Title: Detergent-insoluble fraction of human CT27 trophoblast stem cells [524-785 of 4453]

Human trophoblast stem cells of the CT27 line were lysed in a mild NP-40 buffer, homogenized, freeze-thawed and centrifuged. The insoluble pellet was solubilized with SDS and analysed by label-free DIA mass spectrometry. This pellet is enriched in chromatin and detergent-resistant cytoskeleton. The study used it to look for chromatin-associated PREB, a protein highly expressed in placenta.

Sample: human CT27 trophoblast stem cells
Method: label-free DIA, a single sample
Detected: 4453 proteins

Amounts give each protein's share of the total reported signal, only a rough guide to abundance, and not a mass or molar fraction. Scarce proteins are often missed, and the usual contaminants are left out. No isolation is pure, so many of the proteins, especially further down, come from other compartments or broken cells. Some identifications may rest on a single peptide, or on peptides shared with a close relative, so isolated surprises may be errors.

524. SMC1A: 0.023%, annotated in: nucleus and chromosome
525. SF3A1: 0.023%, annotated in: nucleus
526. COLEC12: 0.023%, annotated in: membrane
527. PNO1: 0.023%, annotated in: nucleus and nucleolus
528. DYNLL1: 0.022%, annotated in: cytoplasm and cytoskeleton
529. TIAL1: 0.022%, annotated in: nucleus and cytoplasm
530. TPR: 0.022%, annotated in: nucleus and nuclear pore complex
531. PICALM: 0.022%, annotated in: cell membrane and membrane
532. DDX52: 0.022%, annotated in: nucleus and nucleolus
533. EIF2S2: 0.022%, annotated in: cytoplasm and cytosol
534. GANAB: 0.022%, annotated in: endoplasmic reticulum and Golgi
535. NUP93: 0.022%, annotated in: nucleus and nuclear pore complex
536. PPIF: 0.022%, annotated in: mitochondrion
537. IMP4: 0.022%, annotated in: nucleus and nucleolus
538. BMS1: 0.022%, annotated in: nucleus and nucleolus
539. CWC15: 0.022%, annotated in: nucleus
540. WDR1: 0.022%, annotated in: cytoplasm and cytoskeleton
541. CCT3: 0.022%, annotated in: cytoplasm
542. RPS15: 0.022%, annotated in: cytoplasm
543. SNRPA: 0.022%, annotated in: nucleus
544. SDF2L1: 0.022%, annotated in: endoplasmic reticulum
545. CROCC: 0.022%, annotated in: cytoplasm and cytoskeleton
546. GCSH: 0.021%, annotated in: mitochondrion
547. BCLAF1: 0.021%, annotated in: cytoplasm and nucleus
548. HMGB2: 0.021%, annotated in: nucleus and chromosome
549. SRSF8: 0.021%, annotated in: nucleus
550. PODXL: 0.021%, annotated in: apical cell membrane and cell projection
551. NUDT21: 0.021%, annotated in: nucleus and cytoplasm
552. DDOST: 0.021%, annotated in: endoplasmic reticulum
553. RMDN3: 0.021%, annotated in: mitochondrion and cytoplasm
554. NSA2: 0.021%, annotated in: nucleus and nucleolus
555. FAM83B: 0.021%, annotated in: cytoplasm and membrane
556. CELF1: 0.021%, annotated in: nucleus and cytoplasm
557. CHMP4B: 0.021%, annotated in: cytoplasm and cytosol
558. BCAP31: 0.021%, annotated in: endoplasmic reticulum
559. MTHFD2: 0.021%, annotated in: mitochondrion
560. KIAA1217: 0.021%, annotated in: cytoplasm and cytoskeleton
561. PDAP1: 0.021%
562. NDUFC2: 0.021%, annotated in: mitochondrion
563. MYBBP1A: 0.02%, annotated in: cytoplasm and nucleus
564. NUP50: 0.02%, annotated in: nucleus and nuclear pore complex
565. SNRPD1: 0.02%, annotated in: cytoplasm and cytosol
566. UBTF: 0.02%, annotated in: nucleus and nucleolus
567. NARS1: 0.02%, annotated in: cytoplasm
568. CANX: 0.02%, annotated in: endoplasmic reticulum and mitochondrion
569. ATP6V1A: 0.02%, annotated in: cytoplasm and cytosol
570. RPL39/RPL39P5: 0.02%, annotated in: cytoplasm
571. SNRPA1: 0.02%, annotated in: nucleus
572. U2AF1: 0.02%, annotated in: nucleus
573. CREB1: 0.02%, annotated in: nucleus
574. ALDOA: 0.02%, annotated in: cytoplasm and myofibril
575. AK2: 0.02%, annotated in: mitochondrion
576. RBBP4: 0.02%, annotated in: nucleus and chromosome
577. PPP1R18: 0.02%, annotated in: cytoplasm and cytoskeleton
578. TAGLN2: 0.02%
579. CTSL: 0.02%, annotated in: lysosome and apical cell membrane
580. SERBP1: 0.02%, annotated in: cytoplasm and nucleus
581. SH3BGRL3: 0.02%, annotated in: cytoplasm and cytosol
582. PMPCA: 0.02%, annotated in: mitochondrion
583. U2AF2: 0.02%, annotated in: nucleus
584. VDAC3: 0.02%, annotated in: mitochondrion and membrane
585. CSRP1: 0.02%, annotated in: nucleus
586. SART1: 0.019%, annotated in: nucleus
587. HIP1R: 0.019%, annotated in: cytoplasm and perinuclear region
588. PLEKHA7: 0.019%, annotated in: cell junction and adherens junction
589. TP53BP1: 0.019%, annotated in: nucleus and chromosome
590. LASP1: 0.019%, annotated in: cytoplasm and cell cortex
591. ATAD3A: 0.019%, annotated in: mitochondrion
592. RPL19: 0.019%, annotated in: cytoplasm
593. CKAP5: 0.019%, annotated in: cytoplasm and cytoskeleton
594. PACSIN3: 0.019%, annotated in: cytoplasm and cell membrane
595. HADHB: 0.019%, annotated in: mitochondrion and endoplasmic reticulum
596. ZCCHC8: 0.019%, annotated in: nucleus and nucleoplasm
597. SMARCA2: 0.019%, annotated in: nucleus
598. H1-1: 0.019%, annotated in: nucleus and chromosome
599. XPC: 0.019%, annotated in: nucleus and chromosome
600. RAE1: 0.019%, annotated in: cytoplasm and nucleus
601. BCAS2: 0.019%, annotated in: nucleus and nucleolus
602. STAU1: 0.019%, annotated in: cytoplasm and rough endoplasmic reticulum
603. PGRMC2: 0.019%, annotated in: membrane and nucleus
604. PDHB: 0.019%, annotated in: mitochondrion
605. SREK1: 0.019%, annotated in: nucleus
606. CMAS: 0.019%, annotated in: nucleus
607. UTP20: 0.019%, annotated in: nucleus and nucleolus
608. TRPV2: 0.019%, annotated in: cell membrane and cytoplasm
609. RPS26: 0.019%, annotated in: cytoplasm and cytosol
610. HIC2: 0.019%, annotated in: nucleus
611. ATP6V0A1: 0.019%, annotated in: cytoplasmic vesicle and clathrin-coated vesicle membrane
612. EFTUD2: 0.019%, annotated in: nucleus
613. PRPF19: 0.019%, annotated in: nucleus and nucleoplasm
614. PPAN: 0.018%, annotated in: nucleus and nucleolus
615. BAG2: 0.018%
616. RNF2: 0.018%, annotated in: nucleus and cytoplasm
617. RRBP1: 0.018%, annotated in: endoplasmic reticulum
618. GATA3: 0.018%, annotated in: nucleus
619. COX20: 0.018%, annotated in: mitochondrion
620. ANXA5: 0.018%
621. ZC3H14: 0.018%, annotated in: nucleus and cytoplasm
622. IMP3: 0.018%, annotated in: nucleus and nucleolus
623. PIH1D1: 0.018%, annotated in: nucleus
624. ZNF207: 0.018%, annotated in: nucleus and chromosome
625. CHD5: 0.018%, annotated in: nucleus and chromosome
626. HSPB1: 0.018%, annotated in: cytoplasm and nucleus
627. NDUFS7: 0.018%, annotated in: mitochondrion
628. COLGALT1: 0.018%, annotated in: endoplasmic reticulum
629. RBM47: 0.018%, annotated in: nucleus and cytoplasm
630. SEC61B: 0.018%, annotated in: endoplasmic reticulum
631. PRPF8: 0.018%, annotated in: nucleus
632. GULP1: 0.018%, annotated in: cytoplasm
633. SNRPB2: 0.018%, annotated in: nucleus
634. SMARCB1: 0.018%, annotated in: nucleus
635. ERLIN1: 0.018%, annotated in: endoplasmic reticulum
636. APEX1: 0.018%, annotated in: nucleus and nucleolus
637. FLOT1: 0.018%, annotated in: cell membrane and endosome
638. NUMA1: 0.018%, annotated in: nucleus and nucleoplasm
639. RACGAP1: 0.018%, annotated in: nucleus and cytoplasm
640. CMSS1: 0.018%
641. G3BP1: 0.018%, annotated in: cytoplasm and cytosol
642. ITGB4: 0.018%, annotated in: cell membrane and cell junction
643. ATP1A1: 0.018%, annotated in: cell membrane and basolateral cell membrane
644. MKI67: 0.018%, annotated in: chromosome and nucleus
645. SF3B3: 0.018%, annotated in: nucleus
646. ACAT1: 0.018%, annotated in: mitochondrion
647. DDX56: 0.018%, annotated in: nucleus and nucleolus
648. RRP15: 0.018%
649. STOML2: 0.018%, annotated in: cell membrane and mitochondrion
650. KDM1A: 0.018%, annotated in: nucleus and chromosome
651. PPIE: 0.018%, annotated in: nucleus
652. RPL21: 0.017%, annotated in: cytoplasm and cytosol
653. GNL2: 0.017%, annotated in: nucleus and nucleolus
654. ARPC1B: 0.017%, annotated in: cytoplasm and cytoskeleton
655. AGRN: 0.017%, annotated in: secreted and extracellular space
656. SCML2: 0.017%, annotated in: nucleus
657. SMARCD2: 0.017%, annotated in: nucleus
658. RPL30: 0.017%, annotated in: cytoplasm
659. TOP2B: 0.017%, annotated in: nucleus and nucleolus
660. KRI1: 0.017%
661. NOL6: 0.017%, annotated in: nucleus and nucleolus
662. NPM3: 0.017%, annotated in: nucleus and nucleolus
663. NOP14: 0.017%, annotated in: nucleus and nucleolus
664. CORO1B: 0.017%, annotated in: cytoplasm and cytoskeleton
665. LDHB: 0.017%, annotated in: cytoplasm and mitochondrion
666. VGLL1: 0.017%, annotated in: nucleus
667. ATP5ME: 0.017%, annotated in: mitochondrion
668. TKT: 0.017%
669. PGAM5: 0.017%, annotated in: mitochondrion
670. SMNDC1: 0.017%, annotated in: nucleus and cajal body
671. ARPC4: 0.017%, annotated in: cytoplasm and cytoskeleton
672. PHB1: 0.017%, annotated in: mitochondrion and nucleus
673. NOC2L: 0.017%, annotated in: nucleus and nucleoplasm
674. LBR: 0.017%, annotated in: nucleus and endoplasmic reticulum
675. CYC1: 0.016%, annotated in: mitochondrion
676. RRP36: 0.016%, annotated in: nucleus and nucleolus
677. FKBP2: 0.016%, annotated in: endoplasmic reticulum
678. MISP: 0.016%, annotated in: cell junction and focal adhesion
679. DPF2: 0.016%, annotated in: nucleus and cytoplasm
680. CEBPZ: 0.016%, annotated in: nucleus
681. NDUFA7: 0.016%, annotated in: mitochondrion
682. CENPB: 0.016%, annotated in: nucleus and chromosome
683. PA2G4: 0.016%, annotated in: cytoplasm and nucleus
684. YME1L1: 0.016%, annotated in: mitochondrion
685. PINX1: 0.016%, annotated in: nucleus and nucleolus
686. RTN4: 0.016%, annotated in: endoplasmic reticulum and cell membrane
687. AIFM1: 0.016%, annotated in: mitochondrion and cytoplasm
688. PLS3: 0.016%, annotated in: cytoplasm
689. SSBP1: 0.016%, annotated in: mitochondrion
690. NOL10: 0.016%, annotated in: nucleus and nucleolus
691. SCD: 0.016%, annotated in: endoplasmic reticulum
692. TMED9: 0.016%, annotated in: endoplasmic reticulum and Golgi
693. TCERG1: 0.016%, annotated in: nucleus
694. SRSF11: 0.016%, annotated in: nucleus
695. DAB2: 0.016%, annotated in: cytoplasm and cytoplasmic vesicle
696. ZC3HAV1: 0.016%, annotated in: cytoplasm and nucleus
697. FXR1: 0.016%, annotated in: cytoplasm and cytoplasmic ribonucleoprotein granule
698. PLOD1: 0.016%, annotated in: rough endoplasmic reticulum membrane
699. PHB2: 0.016%, annotated in: mitochondrion and cytoplasm
700. ZFR: 0.016%, annotated in: nucleus and cytoplasm
701. NDUFA13: 0.016%, annotated in: mitochondrion and nucleus
702. FIP1L1: 0.016%, annotated in: nucleus
703. HMG20A: 0.016%, annotated in: nucleus
704. LSM4: 0.016%, annotated in: nucleus
705. HDAC2: 0.016%, annotated in: nucleus and cytoplasm
706. RAD23B: 0.016%, annotated in: nucleus and cytoplasm
707. MAGOH/MAGOHB: 0.016%, annotated in: nucleus and cytoplasm
708. PABPN1: 0.016%, annotated in: nucleus and cytoplasm
709. LYN: 0.016%, annotated in: cell membrane and nucleus
710. JUN: 0.015%, annotated in: nucleus
711. PTBP3: 0.015%
712. ATP6V1G1: 0.015%, annotated in: apical cell membrane
713. TPM2: 0.015%, annotated in: cytoplasm and cytoskeleton
714. HSPB8: 0.015%, annotated in: cytoplasm and nucleus
715. OSTC: 0.015%, annotated in: endoplasmic reticulum and membrane
716. PCNA: 0.015%, annotated in: nucleus
717. GPATCH4: 0.015%
718. KIF22: 0.015%, annotated in: nucleus and cytoplasm
719. BRAF: 0.015%, annotated in: nucleus and cytoplasm
720. AURKB: 0.015%, annotated in: nucleus and chromosome
721. HIP1: 0.015%, annotated in: cytoplasm and nucleus
722. CTCF: 0.015%, annotated in: nucleus and nucleoplasm
723. NHP2: 0.015%, annotated in: nucleus and nucleolus
724. SUN1: 0.015%, annotated in: nucleus
725. ZC3H11A: 0.015%, annotated in: nucleus
726. TMUB1: 0.015%, annotated in: membrane and postsynaptic cell membrane
727. CTDSPL2: 0.015%
728. SOAT1: 0.015%, annotated in: endoplasmic reticulum
729. DDX1: 0.015%, annotated in: nucleus and cytoplasm
730. SUMO2: 0.015%, annotated in: nucleus and pml body
731. PLEKHG3: 0.015%, annotated in: cytoplasm and cytoskeleton
732. METAP1: 0.015%, annotated in: cytoplasm
733. RPS29: 0.015%, annotated in: cytoplasm and cytosol
734. SCO1: 0.015%, annotated in: mitochondrion
735. MPHOSPH8: 0.015%, annotated in: nucleus and chromosome
736. SSR3: 0.015%, annotated in: endoplasmic reticulum
737. BPTF: 0.015%, annotated in: cytoplasm and nucleus
738. ACTR1B: 0.015%, annotated in: cytoplasm and cytoskeleton
739. CPVL: 0.015%
740. RRP8: 0.015%, annotated in: nucleus and nucleolus
741. ENY2: 0.015%, annotated in: nucleus and nucleoplasm
742. CHAMP1: 0.015%, annotated in: nucleus and chromosome
743. UBL5: 0.014%, annotated in: cytoplasm and nucleus
744. CYCS: 0.014%, annotated in: mitochondrion
745. EPN2: 0.014%, annotated in: cytoplasm and cytoplasmic vesicle
746. DDB1: 0.014%, annotated in: cytoplasm and nucleus
747. TUBB2B: 0.014%, annotated in: cytoplasm and cytoskeleton
748. CBX5: 0.014%, annotated in: nucleus and chromosome
749. ARID1A: 0.014%, annotated in: nucleus
750. RUVBL1: 0.014%, annotated in: nucleus and nucleoplasm
751. FCF1: 0.014%, annotated in: nucleus and nucleolus
752. CHERP: 0.014%, annotated in: cytoplasm and perinuclear region
753. DNMT3A: 0.014%, annotated in: nucleus and chromosome
754. EFHD2: 0.014%, annotated in: membrane raft
755. RPS3: 0.014%, annotated in: cytoplasm and nucleus
756. MEAK7: 0.014%, annotated in: membrane and cytoplasm
757. NUP214: 0.014%, annotated in: nucleus and nuclear pore complex
758. TOLLIP: 0.014%, annotated in: cytoplasm and endosome
759. IGF2BP2: 0.014%, annotated in: nucleus and cytoplasm
760. PUM3: 0.014%, annotated in: nucleus and nucleolus
761. NDUFA8: 0.014%, annotated in: mitochondrion
762. TFAP2C: 0.014%, annotated in: nucleus
763. ESF1: 0.014%, annotated in: nucleus and nucleolus
764. TMED10: 0.014%, annotated in: endoplasmic reticulum and Golgi
765. LUC7L: 0.014%
766. CCAR1: 0.014%, annotated in: cytoplasm and perinuclear region
767. VRK1: 0.014%, annotated in: nucleus and cytoplasm
768. SNRNP40: 0.014%, annotated in: nucleus
769. RFC1: 0.014%, annotated in: nucleus
770. NVL: 0.014%, annotated in: nucleus and nucleoplasm
771. DLAT: 0.014%, annotated in: mitochondrion
772. FN1: 0.014%, annotated in: secreted and extracellular space
773. CRNKL1: 0.014%, annotated in: nucleus
774. TXNDC5: 0.014%, annotated in: endoplasmic reticulum
775. NDUFS1: 0.014%, annotated in: mitochondrion
776. SS18: 0.014%, annotated in: nucleus
777. GLYR1: 0.014%, annotated in: nucleus and chromosome
778. RREB1: 0.014%, annotated in: nucleus
779. S100A13: 0.014%, annotated in: cytoplasm and secreted
780. RAB10: 0.014%, annotated in: cytoplasmic vesicle membrane and Golgi
781. PPIL1: 0.014%, annotated in: nucleus
782. SF3B5: 0.014%, annotated in: nucleus
783. TBL3: 0.014%, annotated in: nucleus and nucleolus
784. CLINT1: 0.014%, annotated in: cytoplasm and perinuclear region
785. SYNE2: 0.014%, annotated in: nucleus and sarcoplasmic reticulum membrane